## Equus caballus Aromatase (CYP19A1) [O46512]

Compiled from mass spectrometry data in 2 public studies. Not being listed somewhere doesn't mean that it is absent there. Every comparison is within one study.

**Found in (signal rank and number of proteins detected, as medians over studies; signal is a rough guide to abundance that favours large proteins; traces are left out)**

- yolk sac fluid; #100 of 660 (1 study)
- conceptus; #470 of 730 (1 study)

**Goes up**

- embryos of light-breed mares | day 12 vs day 10 of gestation | 2.4× (n=5)